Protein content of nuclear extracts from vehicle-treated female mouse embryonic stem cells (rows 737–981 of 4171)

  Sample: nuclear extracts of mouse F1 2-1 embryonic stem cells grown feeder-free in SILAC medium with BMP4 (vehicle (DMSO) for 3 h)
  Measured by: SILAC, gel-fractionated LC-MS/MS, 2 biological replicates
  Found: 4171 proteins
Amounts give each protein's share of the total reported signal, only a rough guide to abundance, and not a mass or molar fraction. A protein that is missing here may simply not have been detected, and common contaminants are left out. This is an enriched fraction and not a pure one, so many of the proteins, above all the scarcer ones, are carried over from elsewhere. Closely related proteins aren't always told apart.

  Nup85 (Nuclear pore complex protein Nup85)  0.019%, known location: nucleus and nuclear pore complex
  Sars1 (Serine--tRNA ligase, cytoplasmic)  0.019%, known location: cytoplasm and nucleus
  Rad50 (DNA repair protein RAD50)  0.019%, known location: nucleus and chromosome
  Bzw2 (eIF5-mimic protein 1)  0.019%, known location: cytoplasm
  Csde1 (Cold shock domain-containing protein E1)  0.019%, known location: cytoplasm and stress granule
  Scpep1 (Retinoid-inducible serine carboxypeptidase)  0.019%, known location: secreted
  Cstf2 (Cleavage stimulation factor subunit 2)  0.019%, known location: nucleus
  Larp1 (La-related protein 1)  0.019%, known location: cytoplasm and cytoplasmic granule
  Pycard (Apoptosis-associated speck-like protein containing a CARD)  0.019%, known location: cytoplasm and inflammasome
  Eif6 (Eukaryotic translation initiation factor 6)  0.019%, known location: cytoplasm and nucleus
  Ints3 (Integrator complex subunit 3)  0.019%, known location: nucleus and cytoplasm
  Capza2 (F-actin-capping protein subunit alpha-2)  0.018%
  Cbx3 (Chromobox protein homolog 3)  0.018%, known location: nucleus
  Kif4 (Chromosome-associated kinesin KIF4)  0.018%, known location: nucleus and chromosome
  Rsu1 (Ras suppressor protein 1)  0.018%
  Wars1 (Tryptophan--tRNA ligase, cytoplasmic)  0.018%, known location: cytoplasm
  Ogt (UDP-N-acetylglucosamine--peptide N-acetylglucosaminyltransferase 110 kDa subunit)  0.018%, known location: cytoplasm and nucleus
  Rnps1 (RNA-binding protein with serine-rich domain 1)  0.018%, known location: nucleus and cytoplasm
  G6pdx (Glucose-6-phosphate 1-dehydrogenase X)  0.018%, known location: cytoplasm and cytosol
  Tufm (Elongation factor Tu, mitochondrial)  0.018%, known location: mitochondrion
  Naa10 (N-alpha-acetyltransferase 10)  0.018%, known location: cytoplasm and nucleus
  Get3 (ATPase GET3)  0.018%, known location: cytoplasm and endoplasmic reticulum
  Ddx42 (ATP-dependent RNA helicase DDX42)  0.018%, known location: cytoplasm and nucleus
  Tmpo (Lamina-associated polypeptide 2, isoforms alpha/zeta)  0.018%, known location: nucleus and chromosome
  Pbdc1 (Protein PBDC1)  0.018%
  Nsf (Vesicle-fusing ATPase)  0.018%, known location: cytoplasm
  Rrp1b (Ribosomal RNA processing protein 1 homolog B)  0.018%, known location: nucleus and nucleolus
  Ptgr1 (Prostaglandin reductase 1)  0.018%, known location: cytoplasm
  Dld (Dihydrolipoyl dehydrogenase, mitochondrial)  0.018%, known location: mitochondrion and nucleus
  Srsf6 (Serine/arginine-rich splicing factor 6)  0.018%, known location: nucleus
  Lta4h (Leukotriene A-4 hydrolase)  0.018%, known location: cytoplasm
  Grwd1 (Glutamate-rich WD repeat-containing protein 1)  0.018%, known location: nucleus and nucleolus
  Kif11 (Kinesin-like protein KIF11)  0.018%, known location: cytoplasm and cytoskeleton
  Usp14 (Ubiquitin carboxyl-terminal hydrolase 14)  0.018%, known location: cytoplasm and cell membrane
  Prpsap1 (Phosphoribosyl pyrophosphate synthase-associated protein 1)  0.018%
  Mcts1 (Malignant T-cell-amplified sequence 1)  0.018%, known location: cytoplasm
  Strap (Serine-threonine kinase receptor-associated protein)  0.017%, known location: cytoplasm and nucleus
  Slc2a3 (Solute carrier family 2, facilitated glucose transporter member 3)  0.017%, known location: cell membrane and perikaryon
  Ppp1cc (Serine/threonine-protein phosphatase PP1-gamma catalytic subunit)  0.017%, known location: cytoplasm and nucleus
  Idh1 (Isocitrate dehydrogenase [NADP] cytoplasmic)  0.017%, known location: cytoplasm and cytosol
  Mthfd1l (Monofunctional C1-tetrahydrofolate synthase, mitochondrial)  0.017%, known location: mitochondrion
  Nup133 (Nuclear pore complex protein Nup133)  0.017%, known location: nucleus and nuclear pore complex
  Dis3 (Exosome complex exonuclease RRP44)  0.017%, known location: cytoplasm and nucleus
  Etfb (Electron transfer flavoprotein subunit beta)  0.017%, known location: mitochondrion
  Myl12a (Myosin, light chain 12A, regulatory, non-sarcomeric)  0.017%
  Rdx (Radixin)  0.017%, known location: cell membrane and cytoplasm
  Vat1 (Synaptic vesicle membrane protein VAT-1 homolog)  0.017%, known location: cytoplasm and mitochondrion
  Copg1 (Coatomer subunit gamma-1)  0.017%, known location: cytoplasm and cytosol
  Tsn (Translin)  0.017%, known location: cytoplasm and nucleus
  Brd4 (Bromodomain-containing protein 4)  0.017%, known location: nucleus and chromosome
  Bax (Apoptosis regulator BAX)  0.017%, known location: mitochondrion and cytoplasm
  Ylpm1 (YLP motif-containing protein 1)  0.017%, known location: nucleus
  Prpf6 (Pre-mRNA-processing factor 6)  0.017%, known location: nucleus and nucleoplasm
  Anln (Anillin)  0.017%, known location: nucleus and cytoplasm
  Polr1c (DNA-directed RNA polymerases I and III subunit RPAC1)  0.017%, known location: nucleus and cytoplasm
  Dnm1l (Dynamin-1-like protein)  0.017%, known location: cytoplasm and cytosol
  Nup160 (Nuclear pore complex protein Nup160)  0.017%, known location: nucleus and nuclear pore complex
  Cpsf7 (Cleavage and polyadenylation specificity factor subunit 7)  0.017%, known location: nucleus and cytoplasm
  Txnl1 (Thioredoxin-like protein 1)  0.017%, known location: cytoplasm and nucleus
  Morf4l2 (Mortality factor 4-like protein 2)  0.016%, known location: nucleus
  Ube2d3/Ube2d2 (Ubiquitin-conjugating enzyme E2 D3)  0.016%, known location: cell membrane and endosome membrane
  Cnpy2 (Protein canopy homolog 2)  0.016%, known location: endoplasmic reticulum
  Gnpda1 (Glucosamine-6-phosphate deaminase 1)  0.016%, known location: cytoplasm
  Sfn (14-3-3 protein sigma)  0.016%, known location: cytoplasm and nucleus
  Rpa1 (Replication protein A 70 kDa DNA-binding subunit)  0.016%, known location: nucleus and pml body
  Cirbp (Cold-inducible RNA-binding protein)  0.016%, known location: nucleus and nucleoplasm
  Plec (Plectin)  0.016%, known location: cytoplasm and cytoskeleton
  Ecpas (Proteasome adapter and scaffold protein ECM29)  0.016%, known location: endoplasmic reticulum and endosome
  Pnkp (Bifunctional polynucleotide phosphatase/kinase)  0.016%, known location: nucleus
  Orc1 (Origin recognition complex subunit 1)  0.016%, known location: nucleus
  Sarnp (SAP domain-containing ribonucleoprotein)  0.016%, known location: nucleus
  Grpel1 (GrpE protein homolog 1, mitochondrial)  0.016%, known location: mitochondrion
  Ccar1 (Cell division cycle and apoptosis regulator protein 1)  0.016%, known location: cytoplasm and perinuclear region
  Btf3l4 (Transcription factor BTF3 homolog 4)  0.016%
  Erp29 (Endoplasmic reticulum resident protein 29)  0.016%, known location: endoplasmic reticulum and melanosome
  Exosc2 (Exosome complex component RRP4)  0.016%, known location: cytoplasm and nucleus
  Ehd1 (EH domain-containing protein 1)  0.016%, known location: recycling endosome membrane and early endosome membrane
  Kifc1 (Kinesin-like protein KIFC1)  0.016%, known location: nucleus and cytoplasm
  Esd (S-formylglutathione hydrolase)  0.016%, known location: cytoplasm and cytoplasmic vesicle
  Smc3 (Structural maintenance of chromosomes protein 3)  0.016%, known location: nucleus and chromosome
  Gtf3c1 (General transcription factor 3C polypeptide 1)  0.016%, known location: nucleus
  Pou5f1 (POU domain, class 5, transcription factor 1)  0.016%, known location: cytoplasm and nucleus
  Atp6v1e1 (V-type proton ATPase subunit E 1)  0.016%, known location: apical cell membrane and cytoplasmic vesicle
  Bclaf1 (Bcl-2-associated transcription factor 1)  0.016%, known location: cytoplasm and nucleus
  Nipsnap1 (Protein NipSnap homolog 1)  0.016%, known location: mitochondrion
  Gar1 (H/ACA ribonucleoprotein complex subunit 1)  0.016%, known location: nucleus and nucleolus
  Tsr1 (Pre-rRNA-processing protein TSR1 homolog)  0.015%, known location: nucleus and nucleolus
  Alpl (Alkaline phosphatase, tissue-nonspecific isozyme)  0.015%, known location: cell membrane and extracellular vesicle membrane
  Pml (Protein PML)  0.015%, known location: nucleus and nucleoplasm
  Sf3b6 (Splicing factor 3B subunit 6)  0.015%, known location: nucleus
  Atrx (Transcriptional regulator ATRX)  0.015%, known location: nucleus and chromosome
  Naa50 (N-alpha-acetyltransferase 50)  0.015%, known location: cytoplasm and nucleus
  Psme2 (Proteasome activator complex subunit 2)  0.015%
  Mapre1 (Microtubule-associated protein RP/EB family member 1)  0.015%, known location: cytoplasm and cytoskeleton
  Usp10 (Ubiquitin carboxyl-terminal hydrolase 10)  0.015%, known location: cytoplasm and nucleus
  Eif4a2 (Eukaryotic initiation factor 4A-II)  0.015%
  Ipo4 (Importin-4)  0.015%, known location: cytoplasm and nucleus
  Eppk1 (Epiplakin)  0.015%, known location: cytoplasm and cytoskeleton
  Psme1 (Proteasome activator complex subunit 1)  0.015%
  Usp39 (Ubiquitin carboxyl-terminal hydrolase 39)  0.015%, known location: nucleus
  Rfc5 (Replication factor C subunit 5)  0.015%, known location: nucleus
  Sf3a2 (Splicing factor 3A subunit 2)  0.015%, known location: nucleus
  Polr2b (DNA-directed RNA polymerase II subunit RPB2)  0.015%, known location: nucleus
  Nit2 (Omega-amidase NIT2)  0.015%, known location: cytoplasm
  Hmgcs1 (Hydroxymethylglutaryl-CoA synthase, cytoplasmic)  0.015%, known location: cytoplasm
  Pbrm1 (Protein polybromo-1)  0.015%, known location: nucleus
  Rrp12 (RRP12-like protein)  0.015%, known location: nucleus and nucleolus
  Eif2b1 (Translation initiation factor eIF2B subunit alpha)  0.015%, known location: cytoplasm and cytosol
  Polr1b (DNA-directed RNA polymerase I subunit RPA2)  0.015%, known location: nucleus and nucleolus
  Lonp1 (Lon protease homolog, mitochondrial)  0.015%, known location: mitochondrion
  Rpl29 (Large ribosomal subunit protein eL29)  0.015%, known location: cytoplasm
  Cops8 (COP9 signalosome complex subunit 8)  0.015%, known location: cytoplasm and nucleus
  Kif20b (Kinesin-like protein KIF20B)  0.015%, known location: nucleus and cytoplasm
  Acp1 (Low molecular weight phosphotyrosine protein phosphatase)  0.015%, known location: cytoplasm
  Itpa (Inosine triphosphate pyrophosphatase)  0.015%, known location: cytoplasm
  Urb2 (URB2 ribosome biogenesis 2 homolog (S. cerevisiae))  0.015%
  Psme3 (Proteasome activator complex subunit 3)  0.015%, known location: nucleus and cytoplasm
  Hmga1 (High mobility group protein HMG-I/HMG-Y)  0.015%, known location: nucleus and chromosome
  Eif4g2 (Eukaryotic translation initiation factor 4 gamma 2)  0.015%
  Igf2bp3 (Insulin-like growth factor 2 mRNA-binding protein 3)  0.015%, known location: nucleus and cytoplasm
  Ap1b1 (AP-1 complex subunit beta-1)  0.015%, known location: cytoplasmic vesicle and clathrin-coated vesicle membrane
  Cope (Coatomer subunit epsilon)  0.014%, known location: cytoplasm and Golgi
  Smc1a (Structural maintenance of chromosomes protein 1A)  0.014%, known location: nucleus and chromosome
  Otub1 (Ubiquitin thioesterase OTUB1)  0.014%, known location: cytoplasm
  Xpo4 (Exportin-4)  0.014%, known location: cytoplasm and nucleus
  Nop10 (H/ACA ribonucleoprotein complex subunit 3)  0.014%, known location: nucleus and nucleolus
  Kpna3 (Importin subunit alpha-4)  0.014%, known location: cytoplasm and nucleus
  Csnk2a2 (Casein kinase II subunit alpha')  0.014%, known location: nucleus and cytoplasm
  Lsm3 (U6 snRNA-associated Sm-like protein LSm3)  0.014%, known location: nucleus
  Xpo5 (Exportin-5)  0.014%, known location: nucleus and cytoplasm
  Heatr1 (HEAT repeat-containing protein 1)  0.014%
  Dynlt1 (Dynein light chain Tctex-type 1)  0.014%, known location: Golgi and cytoplasm
  Sms (Spermine synthase)  0.014%
  Wdr77 (Methylosome protein WDR77)  0.014%, known location: nucleus and cytoplasm
  Cops4 (COP9 signalosome complex subunit 4)  0.014%, known location: cytoplasm and nucleus
  Blmh (Bleomycin hydrolase)  0.014%, known location: cytoplasm and cytoplasmic granule
  Pop1 (Processing of precursor 1, ribonuclease P/MRP family, (S. cerevisiae))  0.014%
  Tjp2 (Tight junction protein 2)  0.014%, known location: cell junction and adherens junction
  Tomm34 (Mitochondrial import receptor subunit TOM34)  0.014%, known location: cytoplasm and mitochondrion
  Srsf7 (Serine/arginine-rich splicing factor 7)  0.014%, known location: nucleus and cytoplasm
  Diaph1 (Protein diaphanous homolog 1)  0.014%, known location: cell membrane and cell projection
  Prp4k (Serine/threonine-protein kinase PRP4 homolog)  0.014%, known location: nucleus and chromosome
  Cstb (Cystatin-B)  0.014%, known location: cytoplasm
  Phf3 (PHD finger protein 3)  0.014%
  Glod4 (Glyoxalase domain-containing protein 4)  0.014%, known location: mitochondrion
  Suz12 (Polycomb protein Suz12)  0.014%, known location: nucleus and chromosome
  Lsm8 (U6 snRNA-associated Sm-like protein LSm8)  0.014%, known location: nucleus
  Vdac1 (Non-selective voltage-gated ion channel VDAC1)  0.014%, known location: mitochondrion and cell membrane
  Sptbn2 (Spectrin beta chain)  0.014%
  Cdc42 (Cell division control protein 42 homolog)  0.014%, known location: cell membrane and midbody
  Col18a1 (Collagen alpha-1(XVIII) chain)  0.014%, known location: secreted and extracellular space
  Abcf2 (ATP-binding cassette sub-family F member 2)  0.014%
  Pfdn2 (Prefoldin subunit 2)  0.014%, known location: nucleus and cytoplasm
  Acot9/Acot10 (Acyl-coenzyme A thioesterase 9, mitochondrial)  0.014%, known location: mitochondrion
  Copz1 (Coatomer subunit zeta-1)  0.014%, known location: cytoplasm and Golgi
  Gsr (Glutathione reductase, mitochondrial)  0.013%, known location: mitochondrion and cytoplasm
  Nxf1 (Nuclear RNA export factor 1)  0.013%, known location: nucleus and nucleoplasm
  Myo18a (Unconventional myosin-XVIIIa)  0.013%, known location: Golgi and cytoplasm
  Xpo7 (Exportin-7)  0.013%, known location: cytoplasm and nucleus
  Rpl37a (Large ribosomal subunit protein eL43)  0.013%, known location: cytoplasm
  Smu1 (WD40 repeat-containing protein SMU1)  0.013%, known location: cytoplasm and nucleus
  Akr1a1 (Aldo-keto reductase family 1 member A1)  0.013%, known location: cytoplasm and cytosol
  Eif3g (Eukaryotic translation initiation factor 3 subunit G)  0.013%, known location: cytoplasm and nucleus
  Myef2 (Myelin expression factor 2)  0.013%, known location: nucleus
  Plaa (Phospholipase A-2-activating protein)  0.013%, known location: nucleus and cytoplasm
  Pycr2 (Pyrroline-5-carboxylate reductase 2)  0.013%, known location: cytoplasm and mitochondrion
  Banf1 (Barrier-to-autointegration factor)  0.013%, known location: nucleus and chromosome
  Acat2 (Acetyl-CoA acetyltransferase, cytosolic)  0.013%, known location: cytoplasm and cytosol
  Gfpt2 (Glutamine--fructose-6-phosphate aminotransferase [isomerizing] 2)  0.013%
  Smarcd1 (SWI/SNF-related matrix-associated actin-dependent regulator of chromatin subfamily D member 1)  0.013%, known location: nucleus
  Tsfm (Elongation factor Ts, mitochondrial)  0.013%, known location: mitochondrion
  Vcl (Vinculin)  0.013%, known location: cell membrane and cell junction
  Map1b (Microtubule-associated protein 1B)  0.013%, known location: cytoplasm and cytoskeleton
  Fkbp2 (Peptidyl-prolyl cis-trans isomerase FKBP2)  0.013%, known location: endoplasmic reticulum
  Rpa3 (Replication protein A 14 kDa subunit)  0.013%, known location: nucleus
  Eif2a (Eukaryotic translation initiation factor 2A)  0.013%
  Cdc73 (Parafibromin)  0.013%, known location: nucleus
  Rpl35a (Large ribosomal subunit protein eL33)  0.013%, known location: cytoplasm
  Tigar (Fructose-2,6-bisphosphatase TIGAR)  0.013%, known location: cytoplasm and nucleus
  Akap8 (A-kinase anchor protein 8)  0.013%, known location: nucleus and nucleolus
  Dnajc7 (DnaJ homolog subfamily C member 7)  0.012%, known location: cytoplasm and nucleus
  Snrpf (Small nuclear ribonucleoprotein F)  0.012%, known location: cytoplasm and cytosol
  Mms19 (MMS19 nucleotide excision repair protein homolog)  0.012%, known location: nucleus and cytoplasm
  Atxn10 (Ataxin-10)  0.012%, known location: cytoplasm and perinuclear region
  Phgdh (D-3-phosphoglycerate dehydrogenase)  0.012%
  Enah (Protein enabled homolog)  0.012%, known location: cytoplasm and cytoskeleton
  Sirt1 (NAD-dependent protein deacetylase sirtuin-1)  0.012%, known location: nucleus and pml body
  Dock6 (Dedicator of cytokinesis protein 6)  0.012%, known location: cytoplasm and perinuclear region
  Mesd (LRP chaperone MESD)  0.012%, known location: endoplasmic reticulum
  Snw1 (SNW domain-containing protein 1)  0.012%, known location: nucleus
  Ubap2l (Ubiquitin-associated protein 2-like)  0.012%, known location: nucleus and chromosome
  Ptbp3 (Polypyrimidine tract-binding protein 3)  0.012%
  Plcb3 (1-phosphatidylinositol 4,5-bisphosphate phosphodiesterase beta-3)  0.012%, known location: cytoplasm and membrane
  Psmd5 (26S proteasome non-ATPase regulatory subunit 5)  0.012%
  Plin3 (Perilipin-3)  0.012%, known location: lipid droplet and endosome membrane
  Tbcb (Tubulin-folding cofactor B)  0.012%, known location: cytoplasm and cytoskeleton
  Eloc (Elongin-C)  0.012%, known location: nucleus
  Xrcc6 (X-ray repair cross-complementing protein 6)  0.012%, known location: nucleus and chromosome
  Rbm14 (RNA-binding protein 14)  0.012%, known location: nucleus and nucleolus
  Ppih (Peptidyl-prolyl cis-trans isomerase H)  0.012%, known location: nucleus and cytoplasm
  Dtymk (Thymidylate kinase)  0.012%
  Erh (Enhancer of rudimentary homolog)  0.012%, known location: nucleus
  Sf3b4 (Splicing factor 3B subunit 4)  0.012%, known location: nucleus
  H1-4 (Histone H1.4)  0.012%, known location: nucleus and chromosome
  Thoc5 (THO complex 5)  0.012%
  Tnpo3 (Transportin-3)  0.012%, known location: nucleus and cytoplasm
  Capza1 (F-actin-capping protein subunit alpha-1)  0.012%, known location: cytoplasm and cytoskeleton
  Ahctf1 (Protein ELYS)  0.012%, known location: chromosome and centromere
  Tbcd (Tubulin-specific chaperone D)  0.012%, known location: cell junction and tight junction
  Kif5b (Kinesin-1 heavy chain)  0.012%, known location: cytoplasm and cytoskeleton
  Kpna4 (Importin subunit alpha-3)  0.012%, known location: cytoplasm and nucleus
  Aimp1 (Aminoacyl tRNA synthase complex-interacting multifunctional protein 1)  0.012%, known location: nucleus and cytoplasm
  Septin7 (Septin-7)  0.012%, known location: cytoplasm and chromosome
  Canx (Calnexin)  0.012%, known location: endoplasmic reticulum and mitochondrion
  Dnaja2 (DnaJ homolog subfamily A member 2)  0.012%, known location: membrane
  Ppp1r12a (Protein phosphatase 1 regulatory subunit 12A)  0.012%, known location: cytoplasm and cytoskeleton
  Cul5 (Cullin-5)  0.012%, known location: nucleus
  Calm1 (Calmodulin)  0.012%
  Thoc6 (THO complex subunit 6 homolog)  0.011%, known location: nucleus
  Rab11b (Ras-related protein Rab-11B)  0.011%, known location: recycling endosome membrane and cytoplasmic vesicle
  Tuba4a (Tubulin alpha-4A chain)  0.011%, known location: cytoplasm and cytoskeleton
  Brd3 (Bromodomain-containing protein 3)  0.011%, known location: nucleus and chromosome
  Atp6v1b2 (V-type proton ATPase subunit B, brain isoform)  0.011%, known location: apical cell membrane and melanosome
  Serpinb6 (Serpin B6)  0.011%, known location: cytoplasm
  Kif2c (Kinesin-like protein KIF2C)  0.011%, known location: cytoplasm and cytoskeleton
  Eif4e (Eukaryotic translation initiation factor 4E)  0.011%, known location: cytoplasm and p-body
  Prdx3 (Thioredoxin-dependent peroxide reductase, mitochondrial)  0.011%, known location: mitochondrion and cytoplasm
  Sart3 (Spliceosome associated factor 3, U4/U6 recycling protein)  0.011%, known location: nucleus and nucleoplasm
  Nedd4l (E3 ubiquitin-protein ligase NEDD4-like)  0.011%, known location: cytoplasm and Golgi
  Fmr1 (Fragile X messenger ribonucleoprotein 1)  0.011%, known location: cytoplasm and cytoplasmic ribonucleoprotein granule
  Dusp9 (Dual specificity protein phosphatase)  0.011%
  Snrnp40 (U5 small nuclear ribonucleoprotein 40 kDa protein)  0.011%, known location: nucleus
  Prkcsh (Glucosidase 2 subunit beta)  0.011%, known location: endoplasmic reticulum
  Nudcd3 (NudC domain-containing protein 3)  0.011%
  Nudt16l1 (Tudor-interacting repair regulator protein)  0.011%, known location: nucleus
  Urod (Uroporphyrinogen decarboxylase)  0.011%, known location: cytoplasm and cytosol
  Qdpr (Dihydropteridine reductase)  0.011%
  Pus7 (Pseudouridylate synthase 7 homolog)  0.011%, known location: nucleus
  Nup188 (Nucleoporin NUP188)  0.011%, known location: nucleus and nuclear pore complex
  Renbp (N-acylglucosamine 2-epimerase)  0.011%
  Nsfl1c (NSFL1 cofactor p47)  0.011%, known location: nucleus and Golgi
  Isoc2a (Isochorismatase domain-containing protein 2A)  0.011%, known location: cytoplasm and nucleus
  Rab7a (Ras-related protein Rab-7a)  0.011%, known location: cytoplasmic vesicle and phagosome membrane
  Wdr43 (WD repeat-containing protein 43)  0.011%, known location: nucleus and nucleolus
  Nudcd2 (NudC domain-containing protein 2)  0.011%, known location: chromosome and centromere